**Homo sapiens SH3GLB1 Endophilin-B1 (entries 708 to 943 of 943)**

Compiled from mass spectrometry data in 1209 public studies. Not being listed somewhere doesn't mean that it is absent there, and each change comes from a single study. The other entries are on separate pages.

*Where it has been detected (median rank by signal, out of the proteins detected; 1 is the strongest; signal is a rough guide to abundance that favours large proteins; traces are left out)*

  kidney organoids: rank 2400 of 3400 (1 study)
  K029A cells: rank 3200 of 6300 (1 study)
  fibroblasts (Homo sapiens with Human betaherpesvirus 5): rank 3400 of 6900 (1 study)
  Caco-2 cells (Homo sapiens with Severe acute respiratory syndrome coronavirus 2): rank 2900 of 5100 (4 studies, 2100 to 3700)
  Caco-2 cells: rank 2900 of 4900 (4 studies, 1100 to 3700)
  cervical squamous cell carcinoma cells: rank 3300 of 6300 (1 study)
  occipital artery: rank 2700 of 4200 (1 study)
  brainstem: rank 2600 of 4000 (1 study)
  ChiPS4 cells: rank 2600 of 3900 (1 study)
  NCI-H2030 cells: rank 3200 of 5600 (2 studies, 3000 to 3300)
  RPMI-8226 cells: rank 3300 of 6200 (2 studies, 2500 to 4100)
  dentate gyrus: rank 3000 of 4900 (1 study)
  293T cells (Homo sapiens with Severe acute respiratory syndrome coronavirus 2): rank 3800 of 7600 (1 study)
  mesangial cells: rank 3600 of 6800 (1 study)
  A673 cells: rank 3400 of 5900 (2 studies, 2400 to 4400)
  naive pluripotent stem cells: rank 2900 of 4300 (1 study)
  LM3 cells: rank 3300 of 5300 (1 study)
  pancreatic cancer cells: rank 3800 of 7000 (2 studies, 2900 to 4600)
  iPSC-derived cardiomyocyte differentiation culture: rank 3000 of 4400 (1 study)
  Huh7 cells (Homo sapiens with MERS coronavirus): rank 3800 of 6900 (1 study)
  JJN-3 cells: rank 4200 of 8400 (1 study)
  A375R cells: rank 3500 of 5600 (1 study)
  metastatic pancreatic ductal adenocarcinoma tumor: rank 3900 of 7000 (1 study)
  embryoid bodies: rank 3900 of 7200 (1 study)
  NALM-6 cells: rank 4200 of 8100 (1 study)
  A549 cells (Homo sapiens with Human adenovirus C serotype 5): rank 3500 of 5600 (1 study)
  colon cancer cells: rank 3700 of 6100 (1 study)
  primary hepatocytes: rank 3700 of 5400 (2 studies, 3400 to 4000)
  LS174T cells: rank 4000 of 6000 (1 study)
  MCF7 and T47D cells: rank 4500 of 7400 (1 study)
  NCI-H929 cells: rank 5200 of 8500 (1 study)
  KBM-7 cells: rank 4900 of 7500 (1 study)
  cultured breast cell line: rank 4900 of 6900 (1 study)
  D283 Med cells: rank 5900 of 9600 (1 study)

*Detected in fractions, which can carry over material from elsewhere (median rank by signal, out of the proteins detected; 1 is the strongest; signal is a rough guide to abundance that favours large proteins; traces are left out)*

  P493-6 cells, membranes: rank 260 of 2700 (1 study)
  THP-1 macrophages, lipid droplets: rank 270 of 1600 (1 study)
  MDA-MB-231 cells, membranes: rank 580 of 4300 (1 study)
  IMR-90 cells, soluble fraction: rank 840 of 7100 (1 study)
  SHEP21N cells, membranes: rank 580 of 3200 (1 study)
  rhabdomyosarcoma cells, membranes: rank 690 of 4500 (1 study)
  K562 cells, lysosomal insoluble fraction: rank 640 of 3600 (1 study)
  HEK293T cells, gel filtration complex fractions: rank 420 of 1500 (1 study)
  umbilical vein endothelial cells, mitochondria (Homo sapiens with Acinetobacter baumannii): rank 620 of 2600 (1 study)
  HEK293T cells, REEP5-positive ER membrane vesicles: rank 770 of 3700 (1 study)
  HEK293F cells, cytosol: rank 690 of 2900 (1 study)
  iPSC-derived motor neurons, synaptosomes: rank 770 of 3300 (1 study)
  NCI-H358 cells in decellularized lung scaffold, extracellular matrix extract (Homo sapiens with Rattus norvegicus): rank 730 of 3000 (1 study)
  engineered vascular tissue, soluble extract: rank 1300 of 8100 (1 study)
  KE-37 cells, centrosomes: rank 780 of 3000 (1 study)
  HEK293T cells, extracellular vesicles: rank 870 of 3400 (2 studies, 640 to 1100)
  HEK293F cells, cytoplasm: rank 1100 of 5700 (1 study)
  fetal cortex cerebroids, soluble ECM fraction: rank 840 of 2800 (1 study)
  MDA-MB-231 cells, cytosol: rank 1000 of 4200 (1 study)
  iPSC-derived astrocytes, extracellular vesicles: rank 970 of 3600 (1 study)
  IMR-90 cells, insoluble fraction: rank 1400 of 7300 (1 study)
  HEK293 cells, soluble fraction: rank 1100 of 4300 (1 study)
  iPSC-derived astrocytes, extracellular vesicles (Homo sapiens with JC polyomavirus): rank 1100 of 3600 (1 study)
  glioblastoma cells, mitochondria-associated membranes: rank 1600 of 7500 (1 study)
  LAPC-4 cells, extracellular vesicles: rank 1400 of 5600 (1 study)
  Jurkat cells, extracellular vesicles: rank 1300 of 4600 (1 study)
  K562 cells, NP-40-soluble fraction: rank 1400 of 5400 (1 study)
  fibroblasts, cytosol (Homo sapiens with Murine respirovirus): rank 1500 of 5900 (1 study)
  fibroblasts, cytosol: rank 1600 of 6100 (1 study)
  HEK293T cells, microsomes: rank 1700 of 6400 (1 study)
  angular gyrus, sarkosyl-insoluble fraction: rank 2000 of 7500 (1 study)
  fibroblasts, organelles (Homo sapiens with Murine respirovirus): rank 2000 of 6700 (1 study)
  fibroblasts, organelles: rank 2000 of 6700 (1 study)

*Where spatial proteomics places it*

  cytosol: NCI-H2009 cells, NCI-H727 cells, HFFF2 cells, HaCaT cells
  cytoplasm: MRC-5 cells, fibroblasts
  cytosol, including cytoskeleton: HCC827 cells

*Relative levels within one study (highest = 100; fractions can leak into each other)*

  haematopoietic and lymphoid cancer cell lines 100, kidney cancer cell lines 72, pleura cancer cell lines 68, autonomic ganglia cancer cell lines 67, down to biliary tract cancer cell lines 23
  RERF-LC-KJ cells 100, ABC-1 cells 52, PC-3 cells 9
  HCC38 cells 100, MDA-MB-157 cells 75, SUM149PT cells 64, HCC1419 cells 59, down to MCF7 cells 33
  hepatic stellate cells 100, liver sinusoidal endothelial cells 76, Kupffer cells 28
  foreskin fibroblasts 100, embryoid bodies 55, induced pluripotent stem cells 55
  ECRF24 cells 100, A-498 cells 47, Caki-2 cells 45, ACHN cells 42, down to Caki-1 cells 29
  UT-7 cells 100, HEL92.1.7 cells 90, SET-2 cells 87, ME-1 cells 78, down to HL-60 cells 14
  COR-L24 cells 100, TT cells 66, SU.86.86 cells 40, KYSE-270 cells 39
  HUVEC 100, iPSC-derived endothelial cells 78, induced pluripotent stem cells 15
  fractions of trophectoderm stem cells: extracellular vesicles 100, whole 87, nanovesicles 35
  SK-N-AS cells 100, HEK293T cells 75, CAL-33 cells 56, Jurkat cells 39
  RPE1 cells 100, HEK293T cells 69, U2OS cells 65, HCT116 cells 33
  SNU-387 cells 100, SNU-182 cells 35, HLE cells 33, HLF cells 31, down to Huh7 cells 17
  A431 cells 100, SK-MEL-147 cells 48, NCI-H1975 cells 38, LPS141 cells 37, down to MCF7 cells 11
  PANC-1 cells 100, HPAC cells 47, SW1990 cells 44, Panc 10.05 cells 35, down to MIA PaCa-2 cells 17
  SNU-387 cells 100, SNU-182 cells 36, HLE cells 33, HLF cells 32, down to PH5CH cells 17
  GIN8 cells membranes 100, GIN31 cells membranes 65, astrocytes membranes 50, GIN28 cells membranes 28
  PANC-1 cells 100, PANC-1 and stellate cell co-culture 72, pancreatic stellate cells 43
  PANC-1 cells 100, PANC-1 and stellate cell co-culture 82, pancreatic stellate cells 45
  OVSAHO cells 100, JHOC-5 cells 92, KURAMOCHI cells 79, ES-2 cells 75, down to NIH:OVCAR-3 cells 33
  fractions of neural stem cells: cytosol 100, whole 75, nucleus 25
  MOLM-16 cells 100, K562 cells 41, NOMO-1 cells 25
  MDA-MB-231 cells 100, BT-549 cells 83, MCF10A cells 41
  fractions of HEK293T cells: REEP5-positive ER membrane vesicles 100, whole 59, microsomes 46

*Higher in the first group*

  PR8 wild-type influenza A virus infection vs mock — human A549 cells — 1.7x (n=6)
  24 h after induction vs uninduced, both DMSO vehicle — chromatin fraction of human BLaER1 cells — 2.2x (n=3)
  ML-792 (SUMOi) vs DMSO, 24 h after induction — chromatin fraction of human BLaER1 cells — 1.7x (n=3)
  BT-549 triple-negative breast cancer cells vs non-tumorigenic MCF-10A cells — human BT-549 breast cancer cells vs human MCF-10A breast epithelial cells — 2.1x (n=9)
  TNFa-mix vs untreated — human Caco-2 cells — 1.8x (n=6)
  SARS-CoV-2 infection (24 h) vs mock — human Calu-3 cells — 1.4x (n=3)
  day 70 vs day 0 of differentiation — human cerebral organoids derived from stem cells — 1.7x (n=4)
  day 120 vs day 0 of differentiation — human cerebral organoids derived from stem cells — 1.8x (n=4)
  differentiated cells vs stem cells — differentiated epithelial cells of human colon organoids grown in vitro vs stem cells of human colon organoids grown in vitro — 1.6x (n=3)
  neurons vs neural progenitor cells — cortical neurons differentiated from human induced pluripotent stem cells vs neural progenitor cells differentiated from human induced pluripotent stem cells — 2.6x (n=6)
  cortical organoids (IDMA medium) vs undifferentiated iPSCs — 10-week cortical organoids differentiated from human induced pluripotent stem cells vs human induced pluripotent stem cells (UCLiOO017-A-1 line) — 2.7x (n=3)
  cortical organoids (BrainPhys medium) vs undifferentiated iPSCs — 10-week cortical organoids differentiated from human induced pluripotent stem cells vs human induced pluripotent stem cells (UCLiOO017-A-1 line) — 1.9x (n=3)
  neoplastic parenchyma vs histologically healthy acinar parenchyma — microdissected parenchymal regions of pancreas from pancreatic ductal adenocarcinoma patients — 1.7x (n=9)
  IFNα2a vs untreated, in USP18 knockout — human HAP1 cells — 2.5x (n=3)
  heat shock vs control — crude chromatin fraction of human HEK293 cells — 4.5x (n=3)
  heat shock followed by recovery vs control — crude chromatin fraction of human HEK293 cells — 3.2x (n=3)
  Httex1 72Q vs Httex1 16Q — urea-soluble insoluble fraction of human HEK293 cells transfected with huntingtin exon 1 constructs — 24x (n=3)
  Httex1 72Q-GFP vs GFP alone — urea-soluble insoluble fraction of human HEK293 cells transfected with huntingtin exon 1 constructs — 58x (n=3)
  YME1L siRNA vs control siRNA, in wild type — mitochondria isolated from human HEK293 cells — 1.5x (n=3)
  HNF4A DNA-binding domain deletion vs wild type, at day 16 — immature hepatocytes (day 16 of differentiation) derived from human embryonic stem cells — 1.7x (n=4)
  sodium butyrate plus IL-5 (5 days) vs undifferentiated — human HL-60 clone 15 cells — 1.6x (n=4)
  ionizing radiation-induced senescence vs proliferating cells — human hTERT RPE-1 retinal pigment epithelial cells — 1.8x (n=4)
  day 7 vs day 0 of differentiation — human imBMEP-A immortalized bone marrow erythroid progenitor cells — 1.5x (n=8)
  induced hepatocytes vs iPSCs, both control — induced hepatocytes differentiated from human iPSCs in culture vs human induced pluripotent stem cells — 1.5x (n=5)
  Ngn2-induced neurons (18 days) vs hiPSCs — human hiPSC-derived Ngn2-induced neurons vs human hiPSCs — 6.2x (n=2)
  day 10 vs day 0 of neuronal differentiation — H9 human embryonic stem cells differentiating into induced neurons by NGN2 induction — 1.4x (n=2)
  day 12 vs day 0 of neuronal differentiation — H9 human embryonic stem cells differentiating into induced neurons by NGN2 induction — 1.4x (n=2)
  9 days of differentiation vs undifferentiated iPSCs — human iPSC-derived NGN2-induced glial-free excitatory neurons (igNeurons) differentiated from iPSCs — 4.5x (n=3)
  day 40 neurons vs undifferentiated iPSCs — human iPSC-derived NGN2-induced glial-free excitatory neurons (igNeurons) differentiated from iPSCs — 7.8x (n=3)
  ATG12 knockout vs wild type — human H9 embryonic stem cell-derived induced neurons at day 20 of differentiation — 1.4x (n=4)
  day 7 of neuronal induction vs undifferentiated iPSCs — human iPSC-derived cells carrying doxycycline-inducible NGN2, cultured feeder-free — 2.9x (n=3)
  day 14 of neuronal induction vs undifferentiated iPSCs — human iPSC-derived cells carrying doxycycline-inducible NGN2, cultured feeder-free — 3.1x (n=3)
  iPSC-derived endothelial cells (day 21) vs undifferentiated iPSCs — human iPSC-derived endothelial cells vs human induced pluripotent stem cells — 5.4x (n=3)
  day 17 of differentiation vs day 0 — human induced pluripotent stem cells differentiated into keratinocytes in culture — 1.6x (n=5)
  day 10 of neuronal differentiation vs undifferentiated iPSCs — human KOLF2.1J iPSCs differentiated into neurons in culture — 1.8x (n=5)
  day 14 of neuronal differentiation vs undifferentiated iPSCs — human KOLF2.1J iPSCs differentiated into neurons in culture — 2.4x (n=5)
  day 21 of neuronal differentiation vs undifferentiated iPSCs — human KOLF2.1J iPSCs differentiated into neurons in culture — 3x (n=5)
  day 28 of neuronal differentiation vs undifferentiated iPSCs — human KOLF2.1J iPSCs differentiated into neurons in culture — 3.2x (n=5)
  day 1 vs day 0 of doxycycline-induced NGN3 differentiation — human NGN3-inducible iPSC-derived neurons (NGN3m line) differentiated in culture — 1.8x (n=3)
  day 3 vs day 0 of doxycycline-induced NGN3 differentiation — human NGN3-inducible iPSC-derived neurons (NGN3m line) differentiated in culture — 2.3x (n=3)
  day 5 vs day 0 of doxycycline-induced NGN3 differentiation — human NGN3-inducible iPSC-derived neurons (NGN3m line) differentiated in culture — 2.9x (n=3)
  day 11 of differentiation vs day 0 iPSCs — human Ff-I01 iPSCs differentiated into hepatocyte-like cells in 2D culture — 1.4x (n=3)
  basal-out suspension culture vs Matrigel culture, both in differentiation medium for 6 days — human jejunal enteroids derived from adult stem cells — 1.6x (n=4)
  PMA vs untreated, in SNORD127-inactivated cells — human K562 cells with SNORD127 gene inactivated — 1.9x (n=3)
  PMA vs untreated, in SNORD98-inactivated cells — human K562 cells with SNORD98 gene inactivated — 1.6x (n=4)
  PMA vs untreated, in SNORD91A-inactivated cells — human K562 cells with SNORD91A gene inactivated — 1.5x (n=4)
  MYLIP knockdown vs non-targeting control — lysosomes isolated by Lyso-IP from human K562 CRISPRi cells (total lysosomal extract) — 1.5x (n=3)
  ATP6V1E1 knockdown vs non-targeting control — lysosomes isolated by Lyso-IP from human K562 CRISPRi cells (total lysosomal extract) — 1.4x (n=3)
  hepatocellular carcinoma tumor vs adjacent non-tumor tissue — liver tissue from patients with hepatocellular carcinoma — 1.6x (n=124)
  lymphocyte-rich hepatocellular carcinoma vs adjacent normal tissue — formalin-fixed paraffin-embedded liver tissue from patients with hepatocellular carcinoma — 2x (n=13)
  day 15 of differentiation vs day 0, wild type — human LUHMES cells differentiated towards neurons in culture — 2.5x (n=3)
  TGF-β1 (10 days) vs untreated — human MCF10A cells — 1.3x (n=2)
  palbociclib (7 days) vs DMSO, in serum-containing medium — human MDA-MB-231 breast cancer cells — 1.5x (n=2)
  palbociclib (7 days) vs DMSO, serum-free medium for the last 24 h — human MDA-MB-231 breast cancer cells — 1.5x (n=3)
  MDA-MB-231 triple-negative breast cancer cells vs non-tumorigenic MCF-10A cells — human MDA-MB-231 breast cancer cells vs human MCF-10A breast epithelial cells — 2.4x (n=9)
  PMA vs untreated — human MO3.13 oligodendroglial cell line — 1.6x (n=3)
  CAF-induced MDSC vs immature dendritic cells — monocyte-derived myeloid cells from healthy human blood donors — 1.6x (n=3)
  acinar cell carcinoma vs normal — formalin-fixed paraffin-embedded pancreas tissue from people — 1.8x (n=9)
  pancreatoblastoma vs normal — formalin-fixed paraffin-embedded pancreas tissue from people — 2.6x (n=9)
  pancreatic ductal adenocarcinoma vs normal — formalin-fixed paraffin-embedded pancreas tissue from people — 1.8x (n=9)
  day 8 vs day 0 of neuronal induction, 2D culture — human ReNcell neural stem cells differentiated into neurons — 1.5x (n=2)
  day 18 vs day 0 of neuronal induction, 2D culture — human ReNcell neural stem cells differentiated into neurons — 1.7x (n=2)
  palbociclib 6 days vs 2 days — human RPE1 cells arrested in G1 with palbociclib — 1.4x (n=3)
  CTCF degradation by IAA (48 h) vs untreated — human SEM B-cell acute lymphoblastic leukemia cells carrying an auxin-inducible degron on CTCF — 1.3x (n=3)
  10 µM TBBPS vs DMSO (8 days) — in vitro differentiated human SGBS adipocytes — 1.5x (n=4)
  FT671 vs DMSO, undifferentiated — human SH-SY5Y neuroblastoma cells — 3.3x (n=3)
  retinoic acid then retinoic acid plus TPA in 10% FBS for 6 days vs undifferentiated — human SH-SY5Y neuroblastoma cells — 1.8x (n=3)
  retinoic acid then retinoic acid plus TPA in 3% FBS for 6 days vs undifferentiated — human SH-SY5Y neuroblastoma cells — 1.6x (n=3)
  Sertoli cell only syndrome vs obstructive azoospermia with normal spermatogenesis — formalin-fixed paraffin-embedded testis biopsies from men with azoospermia — 2.6x (n=9)
  PMA-differentiated M0 macrophages vs undifferentiated THP-1 monocytes — PMA-differentiated human THP-1 macrophages vs human THP-1 cells — 2x (n=3)
  prostratin vs untreated — human U1 promonocytic cells latently infected with HIV-1 — 1.9x (n=3)
  prostratin vs untreated — human U937 promonocytic cells — 1.4x (n=3)
  RAD23B siRNA vs non-targeting control siRNA, in etoposide-induced senescent cells — human WI-38 fibroblasts made senescent by etoposide treatment — 1.3x (n=4)

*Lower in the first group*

  22Rv1 prostate cancer cells vs benign RWPE-1 cells, both in MEM — human 22Rv1 prostate cancer cells vs human RWPE-1 benign prostate epithelial cells — 3.7x (n=3)
  RTCB knockout vs non-targeting control, both pre-treated with interferon alpha — human A549 lung adenocarcinoma cells pre-treated with interferon alpha — 1.7x (n=4)
  EBV infection (2 days) vs uninfected — primary B cells isolated from human peripheral blood and cultured — 1.4x (n=3)
  EBV infection (4 days) vs uninfected — primary B cells isolated from human peripheral blood and cultured — 1.7x (n=3)
  EBV infection (7 days) vs uninfected — primary B cells isolated from human peripheral blood and cultured — 1.7x (n=3)
  EBV infection (14 days) vs uninfected — primary B cells isolated from human peripheral blood and cultured — 1.7x (n=3)
  EBV infection (28 days) vs uninfected — primary B cells isolated from human peripheral blood and cultured — 1.5x (n=3)
  adipogenic differentiation (14 days) vs undifferentiated — human bone marrow-derived mesenchymal stromal cells expanded in culture — 2.1x (n=5)
  Plasmax vs DMEM culture medium — human CRL-1620 brain cancer cells — quantified only in DMEM (n=3)
  Plasmax vs EMEM culture medium — human CRL-1620 brain cancer cells — quantified only in EMEM (n=3)
  120 days of differentiation vs undifferentiated stem cells — human neocortex-derived neuroepithelial stem cell cultures — 1.6x (n=2)
  Barrett's esophagus vs normal esophagus — esophageal biopsies from humans — 1.7x (n=5)
  doxycycline-induced EWSR1-ERG knockdown vs untreated — human EW-3 Ewing sarcoma cells with doxycycline-inducible EWSR1-ERG shRNA — 1.6x (n=3)
  invasive carcinoma vs FOXJ1-negative epithelium — laser-microdissected epithelial cells from human fallopian tube lesions and high-grade serous carcinoma — 1.6x (n=6)
  cerebral amyloid angiopathy vs non-demented controls (Braak 0-3) — frontal cortex tissue homogenates from human donors — 1.5x (n=5)
  5 µM FRB44 vs untreated — patient-derived GNS166 glioma stem cells cultured as adherent neural stem cell cultures — 1.5x (n=4)
  5 µM FRB56 vs untreated — patient-derived GNS166 glioma stem cells cultured as adherent neural stem cell cultures — 1.6x (n=4)
  iPSC 201B7 vs parental dermal fibroblasts — human induced pluripotent stem cells 201B7 vs human dermal fibroblasts HDF1388 in culture — 2.2x (n=3)
  aneurysm tissue without thrombus vs control aorta — infrarenal abdominal aorta tissue from human adults — 1.9x (n=5)
  hepatocellular carcinoma vs intrahepatic cholangiocarcinoma on normal liver — fresh-frozen tumour tissue from patients with liver or bile duct cancers — 2x (n=6)
  LNCaP prostate cancer cells vs benign RWPE-1 cells, both in MEM — human LNCaP prostate cancer cells vs human RWPE-1 benign prostate epithelial cells — 2.8x (n=3)
  day 120 vs day 40 in hSYN1::dTomato+ neurons — hSYN1::dTomato-positive cells FACS-sorted from telencephalic organoids grown from human H9 dual reporter stem cells — 1.4x (n=3)
  5 uM brequinar (24 h) vs DMSO — human PaTu-8902 pancreatic cancer cells — 1.3x (n=3)
  500 nM brequinar (7 days) vs DMSO — human PaTu-8902 pancreatic cancer cells — 1.3x (n=3)
  2 days after wounding vs 1 day after wounding — full-thickness skin biopsies from leg wounds of healthy older adults — 1.4x (n=14)
  7 days after wounding vs 1 day after wounding — full-thickness skin biopsies from leg wounds of healthy older adults — 1.5x (n=14)
  FB23-2 (8 µM, 24 h) vs DMSO — patient-derived SU-DIPGXIII diffuse midline glioma cells — 4.3x (n=3)

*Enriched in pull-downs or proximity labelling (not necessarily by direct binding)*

  FLAG-SPSB1 pull-down vs empty vector pull-down — anti-FLAG pull-downs from human 293FT cells — quantified only in SPSB1 bait (n=4)
  TurboID-HMGB2 pull-down vs nuclear-localized TurboID control — streptavidin pull-downs of biotinylated proteins from human A375 melanoma cells expressing TurboID-HMGB2 vs streptavidin pull-downs of biotinylated proteins from human A375 melanoma cells expressing nuclear-localized TurboID — 2.4x (n=3)
  CLN3-HA pull-down in complete medium vs control pull-down — anti-HA immunoprecipitates from human ARPE19 cells with doxycycline-inducible CLN3-HA — quantified only in CLN3 basal (n=3)
  CLN3-HA pull-down under starvation vs control pull-down — anti-HA immunoprecipitates from human ARPE19 cells with doxycycline-inducible CLN3-HA — quantified only in CLN3 starved (n=3)
  RNA4.9 sense probe vs antisense probe — lncRNA RAP-MS pull-downs from human foreskin fibroblasts lytically infected with HCMV Toledo — quantified only in RNA4.9 sense (n=2)
  SH-SZT2 pull-down (starved) vs SH-GFP pull-down — anti-Strep pull-downs from human HEK293 Flp-In T-REx cells inducibly expressing SH-tagged bait — quantified only in SZT2 starved (n=6)
  anti-TOMM20 antibody vs control IgG — antibody-guided proximity-labeling pull-downs from human HEK293T cells — 4.6x (n=3)
  TOMM22-FLAG pull-down vs empty vector pull-down, both after tBu-PhoX crosslinking — anti-FLAG pull-downs from mitochondria of human HEK293T cells — quantified only in TOMM22-FLAG crosslinked (n=5)
  anti-DCAF1 pull-down vs IgG pull-down, VPR08 (300)-treated cells — immunoprecipitates from human JJN3 myeloma cells — 2.4x (n=3)
  EV RNA-tagged pull-down vs control, 1 h co-incubation — RNA-binding protein pull-downs from human Jurkat T cells co-incubated with EVs from RBE cells — 2.4x (n=3)
  EV RNA-tagged pull-down vs control, 3 h co-incubation — RNA-binding protein pull-downs from human Jurkat T cells co-incubated with EVs from RBE cells — 4.4x (n=3)
  EV RNA-tagged pull-down vs control, 5 h co-incubation — RNA-binding protein pull-downs from human Jurkat T cells co-incubated with EVs from RBE cells — 4.9x (n=3)
  Flag-UBL3 pull-down vs Flag-UBL3 C113/114A mutant pull-down — anti-FLAG pull-downs from human MDA-MB-231 cells — 24x (n=3)
  APEX2-CCNF biotinylation with biotin-phenol vs without biotin-phenol — streptavidin pull-downs from human SH-SY5Y cells stably expressing myc-APEX2-CCNF — 2.5x (n=3)

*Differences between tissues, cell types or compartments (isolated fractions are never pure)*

  primary adipocytes vs stromal vascular fraction — Homo sapiens — 1.8x higher (n=7)
  cancer-associated fibroblasts vs cancer cell lines — Homo sapiens — 2x higher (n=3)
  CD8+ T cells vs B cells — Homo sapiens — 1.8x lower (n=4)
  isolated cerebral vessels vs bulk cortical tissue — cortical brain tissue of healthy adult humans — 2x lower (n=4)
  fibroblasts vs iPSCs — Homo sapiens — 1.8x higher (n=3)
  foreskin fibroblasts vs H9 embryonic stem cells — Homo sapiens — 1.6x higher (n=3)
  foreskin fibroblasts vs HS980 embryonic stem cells — Homo sapiens — 1.5x higher (n=3)
  nuclear vs cytoplasmic fraction, mock-infected — Homo sapiens foreskin fibroblasts — 11x lower (n=3)
  immortalized HCMEC/D3 cells vs primary HBMVEC — Homo sapiens — 1.6x lower (n=3)
  nuclear fraction vs cytoplasmic fraction — Homo sapiens HEK293F cells — 5.8x lower (n=4)
  microsomes vs cell lysate — human HEK293T cells expressing cleavable epitope-tagged SEC61b — 1.8x lower (n=3)
  HLE cells vs PH5CH hepatocytes — Homo sapiens — 1.7x higher (n=3)
  HT-29 cells vs iPSCs — Homo sapiens — 1.7x higher (n=3)
  Huh-7 Lunet hepatoma cells vs HEK293 cells — Homo sapiens — 1.6x lower (n=4)
  HUVECs vs iPSCs — Homo sapiens — 6.3x higher (n=3)
  neurites vs somata, wild-type ZNF804A — Homo sapiens iPSC-derived cortical neurons — 2x higher (n=5)
  KURAMOCHI vs NIHOVCAR3 cells — Homo sapiens — 2.4x higher (n=6)
  KURAMOCHI vs CAOV3 cells — Homo sapiens — 1.6x higher (n=6)
  low-density vs normal-density neutrophils, both from G-CSF-treated donors — Homo sapiens — 6.1x lower (n=6)
  nucleus vs whole cell input — human neural stem cells — 3x lower (n=4)
  nucleus vs cytosol — human neural stem cells — 4x lower (n=4)
  hSYN1::dTomato+ neurons vs SOX2::EGFP+ progenitors at day 90 — Homo sapiens — 1.5x lower (n=3)
  hSYN1::dTomato+ neurons vs SOX2::EGFP+ progenitors at day 120 — Homo sapiens — 1.7x lower (n=3)
  PC3 vs 22RV1 cells, both vehicle controls in full medium — Homo sapiens — 4x higher (n=2)
  RKO cells vs iPSCs — Homo sapiens — 1.5x higher (n=3)

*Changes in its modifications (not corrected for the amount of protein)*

  K29 ubiquitylation (GlyGly on lysine) (Q9Y371): atrial fibrillation vs sinus rhythm — left atrial appendage tissue of patients undergoing cardiac valve surgery — 1.7x higher (n=3)
  S190 phosphorylation (Q9Y371): DYRK1A(WT)-SFB overexpression vs parental — human RPE-1 retinal pigment epithelial cells — 1.4x higher (n=4)
  Y80 tyrosine phosphorylation (Q9Y371): 3-IB-PP1 (120 min) vs DMSO — human TMD8 B-cell lymphoma cells expressing analog-sensitive CSK-T266G — 1.5x lower (n=2)